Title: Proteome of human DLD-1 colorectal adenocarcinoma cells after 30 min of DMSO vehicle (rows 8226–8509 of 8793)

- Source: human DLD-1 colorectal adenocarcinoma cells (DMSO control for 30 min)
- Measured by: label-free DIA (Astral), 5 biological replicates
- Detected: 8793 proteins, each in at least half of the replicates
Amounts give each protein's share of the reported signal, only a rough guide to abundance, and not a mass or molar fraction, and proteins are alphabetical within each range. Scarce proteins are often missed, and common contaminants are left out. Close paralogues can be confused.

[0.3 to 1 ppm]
{"gene": "ABHD13", "protein": "Protein ABHD13"}
{"gene": "ABHD15", "protein": "Protein ABHD15"}
{"gene": "ADAM22", "protein": "Disintegrin and metalloproteinase domain-containing protein 22"}
{"gene": "ADGRG6", "protein": "Adhesion G-protein coupled receptor G6"}
{"gene": "ADIPOR1", "protein": "Adiponectin receptor protein 1"}
{"gene": "AKAP7", "protein": "A-kinase anchor protein 7 isoform gamma"}
{"gene": "AMMECR1L", "protein": "AMMECR1-like protein"}
{"gene": "ANGPTL3", "protein": "Angiopoietin-related protein 3"}
{"gene": "ANKRD12", "protein": "Ankyrin repeat domain-containing protein 12"}
{"gene": "ANKRD13D", "protein": "Ankyrin repeat domain-containing protein 13D"}
{"gene": "ANKS6", "protein": "Ankyrin repeat and SAM domain-containing protein 6"}
{"gene": "AREL1", "protein": "Apoptosis-resistant E3 ubiquitin protein ligase 1"}
{"gene": "ARHGAP26", "protein": "Rho GTPase-activating protein 26"}
{"gene": "ARSK", "protein": "Arylsulfatase K"}
{"gene": "ASH1L", "protein": "Histone-lysine N-methyltransferase ASH1L"}
{"gene": "ATAD2B", "protein": "ATPase family AAA domain-containing protein 2B"}
{"gene": "ATAT1", "protein": "Alpha-tubulin N-acetyltransferase 1"}
{"gene": "B3GNT5", "protein": "Lactosylceramide 1,3-N-acetyl-beta-D-glucosaminyltransferase"}
{"gene": "BAHD1", "protein": "Bromo adjacent homology domain-containing 1 protein"}
{"gene": "BAMBI", "protein": "BMP and activin membrane-bound inhibitor homolog"}
{"gene": "BBC3", "protein": "Bcl-2-binding component 3, isoforms 1/2"}
{"gene": "BBS4", "protein": "BBSome complex member BBS4"}
{"gene": "BDP1", "protein": "Transcription factor TFIIIB component B'' homolog"}
{"gene": "BHMT", "protein": "Betaine--homocysteine S-methyltransferase 1"}
{"gene": "BICDL2", "protein": "BICD family-like cargo adapter 2"}
{"gene": "BICRAL", "protein": "BRD4-interacting chromatin-remodeling complex-associated protein-like"}
{"gene": "BMAL1", "protein": "Basic helix-loop-helix ARNT-like protein 1"}
{"gene": "BNIP3", "protein": "BCL2/adenovirus E1B 19 kDa protein-interacting protein 3"}
{"gene": "BRMS1L", "protein": "Breast cancer metastasis-suppressor 1-like protein"}
{"gene": "C12orf60", "protein": "Uncharacterized protein C12orf60"}
{"gene": "C1orf159", "protein": "Uncharacterized protein C1orf159"}
{"gene": "C1orf43", "protein": "Protein C1orf43"}
{"gene": "C1RL", "protein": "Complement C1r subcomponent-like protein"}
{"gene": "C2orf72", "protein": "Uncharacterized protein C2orf72"}
{"gene": "C4orf46", "protein": "Renal cancer differentiation gene 1 protein"}
{"gene": "CADPS2", "protein": "Calcium-dependent secretion activator 2"}
{"gene": "CAPS", "protein": "Calcyphosin"}
{"gene": "CCDC120", "protein": "Coiled-coil domain-containing protein 120"}
{"gene": "CCDC14", "protein": "Coiled-coil domain-containing protein 14"}
{"gene": "CCDC61", "protein": "Centrosomal protein CCDC61"}
{"gene": "CCDC77", "protein": "Coiled-coil domain-containing protein 77"}
{"gene": "CCDC88A", "protein": "Girdin"}
{"gene": "CCHCR1", "protein": "Coiled-coil alpha-helical rod protein 1"}
{"gene": "CCND3", "protein": "G1/S-specific cyclin-D3"}
{"gene": "CD109", "protein": "CD109 antigen"}
{"gene": "CDK10", "protein": "Cyclin-dependent kinase 10"}
{"gene": "CDKN2B", "protein": "Cyclin-dependent kinase 4 inhibitor B"}
{"gene": "CDT1", "protein": "DNA replication factor Cdt1"}
{"gene": "CELSR2", "protein": "Cadherin EGF LAG seven-pass G-type receptor 2"}
{"gene": "CEP112", "protein": "Centrosomal protein of 112 kDa"}
{"gene": "CEP120", "protein": "Centrosomal protein of 120 kDa"}
{"gene": "CEP164", "protein": "Centrosomal protein of 164 kDa"}
{"gene": "CFAP418", "protein": "Cilia- and flagella-associated protein 418"}
{"gene": "CHPT1", "protein": "Cholinephosphotransferase 1"}
{"gene": "CLK2", "protein": "Dual specificity protein kinase CLK2"}
{"gene": "CLSTN3", "protein": "Calsyntenin-3"}
{"gene": "CNEP1R1", "protein": "Nuclear envelope phosphatase-regulatory subunit 1"}
{"gene": "CNKSR3", "protein": "Connector enhancer of kinase suppressor of ras 3"}
{"gene": "CNTRL", "protein": "Centriolin"}
{"gene": "COA8", "protein": "Cytochrome c oxidase assembly factor 8"}
{"gene": "COP1", "protein": "E3 ubiquitin-protein ligase COP1"}
{"gene": "CPNE7", "protein": "Copine-7"}
{"gene": "CRACR2B", "protein": "EF-hand calcium-binding domain-containing protein 4A"}
{"gene": "CTDSP2", "protein": "Carboxy-terminal domain RNA polymerase II polypeptide A small phosphatase 2"}
{"gene": "CUEDC1", "protein": "CUE domain-containing protein 1"}
{"gene": "CUL9", "protein": "Cullin-9"}
{"gene": "DBF4", "protein": "Protein DBF4 homolog A"}
{"gene": "DCAF15", "protein": "DDB1- and CUL4-associated factor 15"}
{"gene": "DDIT4", "protein": "DNA damage-inducible transcript 4 protein"}
{"gene": "DEF8", "protein": "Differentially expressed in FDCP 8 homolog"}
{"gene": "DENND5B", "protein": "DENN domain-containing protein 5B"}
{"gene": "DEPTOR", "protein": "DEP domain-containing mTOR-interacting protein"}
{"gene": "DIXDC1", "protein": "Dixin"}
{"gene": "DNMT3B", "protein": "DNA (cytosine-5)-methyltransferase 3B"}
{"gene": "DYNC2H1", "protein": "Cytoplasmic dynein 2 heavy chain 1"}
{"gene": "DYNLT2B", "protein": "Dynein light chain Tctex-type protein 2B"}
{"gene": "E2F6", "protein": "Transcription factor E2F6"}
{"gene": "EEF1AKMT4", "protein": "EEF1A lysine methyltransferase 4"}
{"gene": "EGR1", "protein": "Early growth response protein 1"}
{"gene": "EID2", "protein": "EP300-interacting inhibitor of differentiation 2"}
{"gene": "ELF3", "protein": "ETS-related transcription factor Elf-3"}
{"gene": "ELFN2", "protein": "Protein phosphatase 1 regulatory subunit 29"}
{"gene": "EN2", "protein": "Homeobox protein engrailed-2"}
{"gene": "EXTL3", "protein": "Exostosin-like 3"}
{"gene": "F13A1", "protein": "Coagulation factor XIII A chain"}
{"gene": "F2R", "protein": "Proteinase-activated receptor 1"}
{"gene": "FAM193B", "protein": "Protein FAM193B"}
{"gene": "FAM219A", "protein": "Protein FAM219A"}
{"gene": "FANCL", "protein": "E3 ubiquitin-protein ligase FANCL"}
{"gene": "FBXO42", "protein": "F-box only protein 42"}
{"gene": "FBXW7", "protein": "F-box/WD repeat-containing protein 7"}
{"gene": "FMN1", "protein": "Formin-1"}
{"gene": "FOXC1", "protein": "Forkhead box protein C1"}
{"gene": "FOXM1", "protein": "Forkhead box protein M1"}
{"gene": "FRS2", "protein": "Fibroblast growth factor receptor substrate 2"}
{"gene": "FYN", "protein": "Tyrosine-protein kinase Fyn"}
{"gene": "FZD1", "protein": "Frizzled-1"}
{"gene": "GAS2L1", "protein": "GAS2-like protein 1"}
{"gene": "GEMIN7", "protein": "Gem-associated protein 7"}
{"gene": "GFOD1", "protein": "Glucose-fructose oxidoreductase domain-containing protein 1"}
{"gene": "GK5", "protein": "Glycerol kinase 5"}
{"gene": "GPX4", "protein": "Phospholipid hydroperoxide glutathione peroxidase GPX4"}
{"gene": "GRHL1", "protein": "Grainyhead-like protein 1 homolog"}
{"gene": "GSDMA", "protein": "Gasdermin-A"}
{"gene": "HACE1", "protein": "E3 ubiquitin-protein ligase HACE1"}
{"gene": "HDAC5", "protein": "Histone deacetylase 5"}
{"gene": "HEMK1", "protein": "MTRF1L release factor glutamine methyltransferase"}
{"gene": "HERC3", "protein": "Probable E3 ubiquitin-protein ligase HERC3"}
{"gene": "HGSNAT", "protein": "Heparan-alpha-glucosaminide N-acetyltransferase"}
{"gene": "HLA-F", "protein": "HLA class I histocompatibility antigen, alpha chain F"}
{"gene": "HNF1B", "protein": "Hepatocyte nuclear factor 1-beta"}
{"gene": "HNF4A", "protein": "Hepatocyte nuclear factor 4-alpha"}
{"gene": "HNF4G", "protein": "Hepatocyte nuclear factor 4-gamma"}
{"gene": "HOXB13", "protein": "Homeobox protein Hox-B13"}
{"gene": "HOXB8", "protein": "Homeobox protein Hox-B8"}
{"gene": "HSH2D", "protein": "Hematopoietic SH2 domain-containing protein"}
{"gene": "HSPA2", "protein": "Heat shock-related 70 kDa protein 2"}
{"gene": "HTRA1", "protein": "Serine protease HTRA1"}
{"gene": "IDNK", "protein": "Probable gluconokinase"}
{"gene": "IL1RAP", "protein": "Interleukin-1 receptor accessory protein"}
{"gene": "IPP", "protein": "Actin-binding protein IPP"}
{"gene": "JRK", "protein": "Jerky protein homolog"}
{"gene": "KBTBD8", "protein": "Kelch repeat and BTB domain-containing protein 8"}
{"gene": "KCNJ8", "protein": "ATP-sensitive inward rectifier potassium channel 8"}
{"gene": "KDM5B", "protein": "Lysine-specific demethylase 5B"}
{"gene": "KDM7A", "protein": "Lysine-specific demethylase 7A"}
{"gene": "KIAA1549", "protein": "UPF0606 protein KIAA1549"}
{"gene": "KIAA1586", "protein": "E3 SUMO-protein ligase KIAA1586"}
{"gene": "KLHL12", "protein": "Kelch-like protein 12"}
{"gene": "KLHL20", "protein": "Kelch-like protein 20"}
{"gene": "KRCC1", "protein": "Lysine-rich coiled-coil protein 1"}
{"gene": "LACC1", "protein": "Purine nucleoside phosphorylase LACC1"}
{"gene": "LARGE2", "protein": "Xylosyl- and glucuronyltransferase LARGE2"}
{"gene": "LMLN", "protein": "Leishmanolysin-like peptidase"}
{"gene": "LOX", "protein": "Protein-lysine 6-oxidase"}
{"gene": "LRRN1", "protein": "Leucine-rich repeat neuronal protein 1"}
{"gene": "LSM11", "protein": "U7 snRNA-associated Sm-like protein LSm11"}
{"gene": "LYSMD1", "protein": "LysM and putative peptidoglycan-binding domain-containing protein 1"}
{"gene": "MACIR", "protein": "Macrophage immunometabolism regulator"}
{"gene": "MANEA", "protein": "Glycoprotein endo-alpha-1,2-mannosidase"}
{"gene": "MAP1A", "protein": "Microtubule-associated protein 1A"}
{"gene": "MARK4", "protein": "MAP/microtubule affinity-regulating kinase 4"}
{"gene": "MBTPS2", "protein": "Membrane-bound transcription factor site-2 protease"}
{"gene": "MCM10", "protein": "Protein MCM10 homolog"}
{"gene": "MEF2A", "protein": "Myocyte-specific enhancer factor 2A"}
{"gene": "MEGF8", "protein": "Multiple epidermal growth factor-like domains protein 8"}
{"gene": "MEGF9", "protein": "Multiple epidermal growth factor-like domains protein 9"}
{"gene": "METTL21A", "protein": "Protein N-lysine methyltransferase METTL21A"}
{"gene": "MID2", "protein": "Probable E3 ubiquitin-protein ligase MID2"}
{"gene": "MLF1", "protein": "Myeloid leukemia factor 1"}
{"gene": "MSL3", "protein": "MSL complex subunit 3"}
{"gene": "MST1", "protein": "Hepatocyte growth factor-like protein"}
{"gene": "N4BP3", "protein": "NEDD4-binding protein 3"}
{"gene": "NAPEPLD", "protein": "N-acyl-phosphatidylethanolamine-hydrolyzing phospholipase D"}
{"gene": "NATD1", "protein": "Protein NATD1"}
{"gene": "NEIL1", "protein": "Endonuclease 8-like 1"}
{"gene": "NEK3", "protein": "Serine/threonine-protein kinase Nek3"}
{"gene": "NHS", "protein": "Actin remodeling regulator NHS"}
{"gene": "NPNT", "protein": "Nephronectin"}
{"gene": "NRBP2", "protein": "Nuclear receptor-binding protein 2"}
{"gene": "NXPH4", "protein": "Neurexophilin-4"}
{"gene": "ODC1", "protein": "Ornithine decarboxylase"}
{"gene": "PANK1", "protein": "Pantothenate kinase 1"}
{"gene": "PCDH12", "protein": "Protocadherin-12"}
{"gene": "PCGF5", "protein": "Polycomb group RING finger protein 5"}
{"gene": "PCMTD2", "protein": "Protein-L-isoaspartate O-methyltransferase domain-containing protein 2"}
{"gene": "PDE2A", "protein": "cGMP-dependent 3',5'-cyclic phosphodiesterase"}
{"gene": "PDX1", "protein": "Pancreas/duodenum homeobox protein 1"}
{"gene": "PER1", "protein": "Period circadian protein homolog 1"}
{"gene": "PEX11G", "protein": "Peroxisomal membrane protein 11C"}
{"gene": "PEX2", "protein": "Peroxisome biogenesis factor 2"}
{"gene": "PGAP6", "protein": "Post-GPI attachment to proteins factor 6"}
{"gene": "PJA1", "protein": "E3 ubiquitin-protein ligase Praja-1"}
{"gene": "PLEKHN1", "protein": "Pleckstrin homology domain-containing family N member 1"}
{"gene": "PPM1D", "protein": "Protein phosphatase 1D"}
{"gene": "PPP1R15B", "protein": "Protein phosphatase 1 regulatory subunit 15B"}
{"gene": "PPP1R16A", "protein": "Protein phosphatase 1 regulatory subunit 16A"}
{"gene": "PPP2R5B", "protein": "Serine/threonine-protein phosphatase 2A 56 kDa regulatory subunit beta isoform"}
{"gene": "PRDM4", "protein": "PR domain zinc finger protein 4"}
{"gene": "PRICKLE3", "protein": "Prickle planar cell polarity protein 3"}
{"gene": "PRMT2", "protein": "Protein arginine N-methyltransferase 2"}
{"gene": "PRODH", "protein": "Proline dehydrogenase 1, mitochondrial"}
{"gene": "PTPRS", "protein": "Receptor-type tyrosine-protein phosphatase S"}
{"gene": "PTTG1", "protein": "Securin"}
{"gene": "RAB36", "protein": "Ras-related protein Rab-36"}
{"gene": "RAD54L", "protein": "DNA repair and recombination protein RAD54-like"}
{"gene": "RBM18", "protein": "Probable RNA-binding protein 18"}
{"gene": "REEP1", "protein": "Receptor expression-enhancing protein 1"}
{"gene": "REEP2", "protein": "Receptor expression-enhancing protein 2"}
{"gene": "RESF1", "protein": "Retroelement silencing factor 1"}
{"gene": "REXO1", "protein": "RNA exonuclease 1 homolog"}
{"gene": "RFWD3", "protein": "E3 ubiquitin-protein ligase RFWD3"}
{"gene": "RFX3", "protein": "Transcription factor RFX3"}
{"gene": "RILP", "protein": "Rab-interacting lysosomal protein"}
{"gene": "RNF115", "protein": "E3 ubiquitin-protein ligase RNF115"}
{"gene": "RNF216", "protein": "E3 ubiquitin-protein ligase RNF216"}
{"gene": "RNPEPL1", "protein": "Aminopeptidase RNPEPL1"}
{"gene": "ROR1", "protein": "Inactive tyrosine-protein kinase transmembrane receptor ROR1"}
{"gene": "RTN2", "protein": "Reticulon-2"}
{"gene": "RYK", "protein": "Tyrosine-protein kinase RYK"}
{"gene": "SCARA3", "protein": "Scavenger receptor class A member 3"}
{"gene": "SDR16C5", "protein": "Epidermal retinol dehydrogenase 2"}
{"gene": "SELENOO", "protein": "Protein adenylyltransferase SelO, mitochondrial"}
{"gene": "SETD1B", "protein": "Histone-lysine N-methyltransferase SETD1B"}
{"gene": "SETD5", "protein": "Histone-lysine N-methyltransferase SETD5"}
{"gene": "SGO2", "protein": "Shugoshin 2"}
{"gene": "SH2B3", "protein": "SH2B adapter protein 3"}
{"gene": "SH3RF2", "protein": "E3 ubiquitin-protein ligase SH3RF2"}
{"gene": "SLC23A2", "protein": "Solute carrier family 23 member 2"}
{"gene": "SLC25A33", "protein": "Solute carrier family 25 member 33"}
{"gene": "SLC26A6", "protein": "Solute carrier family 26 member 6"}
{"gene": "SLC35A1", "protein": "CMP-sialic acid transporter"}
{"gene": "SLC37A3", "protein": "Sugar phosphate exchanger 3"}
{"gene": "SLC45A4", "protein": "Solute carrier family 45 member 4"}
{"gene": "SLC9B2", "protein": "Sodium/hydrogen exchanger 9B2"}
{"gene": "SOCS2", "protein": "Suppressor of cytokine signaling 2"}
{"gene": "SOCS6", "protein": "Suppressor of cytokine signaling 6"}
{"gene": "SPACA9", "protein": "Sperm acrosome-associated protein 9"}
{"gene": "SPARC", "protein": "SPARC"}
{"gene": "SPATA2L", "protein": "Spermatogenesis-associated protein 2-like protein"}
{"gene": "SPIDR", "protein": "DNA repair-scaffolding protein"}
{"gene": "SPIN4", "protein": "Spindlin-4"}
{"gene": "SPPL3", "protein": "Signal peptide peptidase-like 3"}
{"gene": "SPRED2", "protein": "Sprouty-related, EVH1 domain-containing protein 2"}
{"gene": "SZT2", "protein": "KICSTOR complex protein SZT2"}
{"gene": "TAF1D", "protein": "TATA box-binding protein-associated factor RNA polymerase I subunit D"}
{"gene": "TASP1", "protein": "Threonine aspartase 1"}
{"gene": "TENT2", "protein": "Poly(A) RNA polymerase GLD2"}
{"gene": "TFAP2C", "protein": "Transcription factor AP-2 gamma"}
{"gene": "TGFB3", "protein": "Transforming growth factor beta-3 proprotein"}
{"gene": "TINAGL1", "protein": "Tubulointerstitial nephritis antigen-like"}
{"gene": "TMEM175", "protein": "Endosomal/lysosomal proton channel TMEM175"}
{"gene": "TMEM54", "protein": "Transmembrane protein 54"}
{"gene": "TOMM40L", "protein": "Mitochondrial import receptor subunit TOM40B"}
{"gene": "TRAF3IP2", "protein": "E3 ubiquitin ligase TRAF3IP2"}
{"gene": "TRAPPC14", "protein": "Trafficking protein particle complex subunit 14"}
{"gene": "TRDMT1", "protein": "tRNA (cytosine(38)-C(5))-methyltransferase"}
{"gene": "TRIM23", "protein": "E3 ubiquitin-protein ligase TRIM23"}
{"gene": "TRMT12", "protein": "tRNA wybutosine-synthesizing protein 2 homolog"}
{"gene": "TTC3", "protein": "E3 ubiquitin-protein ligase TTC3"}
{"gene": "TTC7B", "protein": "Tetratricopeptide repeat protein 7B"}
{"gene": "UBALD2", "protein": "UBA-like domain-containing protein 2"}
{"gene": "UBE3D", "protein": "E3 ubiquitin-protein ligase E3D"}
{"gene": "USP42", "protein": "Ubiquitin carboxyl-terminal hydrolase 42"}
{"gene": "VWA2", "protein": "von Willebrand factor A domain-containing protein 2"}
{"gene": "WBP1L", "protein": "WW domain binding protein 1-like"}
{"gene": "WHR1", "protein": "Winged helix repair factor 1"}
{"gene": "XRCC2", "protein": "DNA repair protein XRCC2"}
{"gene": "YBX2", "protein": "Y-box-binding protein 2"}
{"gene": "ZBTB8A", "protein": "Zinc finger and BTB domain-containing protein 8A"}
{"gene": "ZC3H10", "protein": "Zinc finger CCCH domain-containing protein 10"}
{"gene": "ZC4H2", "protein": "Zinc finger C4H2 domain-containing protein"}
{"gene": "ZDHHC14", "protein": "Palmitoyltransferase ZDHHC14"}
{"gene": "ZDHHC18", "protein": "Palmitoyltransferase ZDHHC18"}
{"gene": "ZMAT3", "protein": "Zinc finger matrin-type protein 3"}
{"gene": "ZMYM6", "protein": "Zinc finger MYM-type protein 6"}
{"gene": "ZNF146", "protein": "Zinc finger protein OZF"}
{"gene": "ZNF160", "protein": "Zinc finger protein 160"}
{"gene": "ZNF165", "protein": "Zinc finger protein 165"}
{"gene": "ZNF267", "protein": "Zinc finger protein 267"}
{"gene": "ZNF275", "protein": "Zinc finger protein 275"}
{"gene": "ZNF319", "protein": "Zinc finger protein 319"}
{"gene": "ZNF362", "protein": "Zinc finger protein 362"}
{"gene": "ZNF410", "protein": "Zinc finger protein 410"}
{"gene": "ZNF417", "protein": "Zinc finger protein 417"}
{"gene": "ZNF430", "protein": "Zinc finger protein 430"}
{"gene": "ZNF445", "protein": "Zinc finger protein 445"}
{"gene": "ZNF446", "protein": "Zinc finger protein 446"}
{"gene": "ZNF496", "protein": "Zinc finger protein 496"}
{"gene": "ZNF551", "protein": "Zinc finger protein 551"}
{"gene": "ZNF557", "protein": "Zinc finger protein 557"}
{"gene": "ZNF583", "protein": "Zinc finger protein 583"}
{"gene": "ZNF600", "protein": "Zinc finger protein 600"}
{"gene": "ZNF608", "protein": "Zinc finger protein 608"}
{"gene": "ZNF627", "protein": "Zinc finger protein 627"}
{"gene": "ZNF646", "protein": "Zinc finger protein 646"}
{"gene": "ZNF776", "protein": "Zinc finger protein 776"}
{"gene": "ZNF780A", "protein": "Zinc finger protein 780A"}
{"gene": "ZNF791", "protein": "Zinc finger protein 791"}
{"gene": "ZNF8", "protein": "Zinc finger protein 8"}
{"gene": "ZNF823", "protein": "Zinc finger protein 823"}
{"gene": "ZNF92", "protein": "Zinc finger protein 92"}
{"gene": "ZRANB3", "protein": "DNA annealing helicase and endonuclease ZRANB3"}
{"gene": "ZUP1", "protein": "Zinc finger-containing ubiquitin peptidase 1"}